== RPP0C Large ribosomal subunit protein uL10x in Arabidopsis thaliana ==

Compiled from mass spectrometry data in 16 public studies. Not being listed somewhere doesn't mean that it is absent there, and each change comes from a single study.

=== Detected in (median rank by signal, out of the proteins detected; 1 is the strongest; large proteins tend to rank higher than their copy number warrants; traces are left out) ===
seed  no. 180 of 7800 (1 study)
seedling  no. 310 of 5000 (7 studies, 75 to 3500)
seedling (Arabidopsis thaliana with Actinacidiphila bryophytorum)  no. 240 of 2400 (1 study)
seedling (Arabidopsis thaliana with Actinacidiphila cocklensis)  no. 240 of 2400 (1 study)
shoot  no. 1300 of 5200 (2 studies, 120 to 2600)
whole plant  no. 2800 of 8500 (2 studies, 2100 to 3500)
mature pollen  no. 2300 of 3700 (1 study)

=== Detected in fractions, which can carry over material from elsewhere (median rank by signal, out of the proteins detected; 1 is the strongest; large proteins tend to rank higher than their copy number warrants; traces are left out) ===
seed, monosomes  no. 210 of 6300 (1 study)
cultured cells, clathrin-coated vesicles  no. 340 of 3400 (1 study)

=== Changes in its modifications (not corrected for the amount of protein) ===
S308 phosphorylation (P57691): phosphate vs phosphate-starved [Arabidopsis thaliana suspension cell cultures]: 2.6-fold lower (n=4)
S308 phosphorylation (P57691): phosphate vs phosphite [Arabidopsis thaliana suspension cell cultures]: 3.8-fold lower (n=3)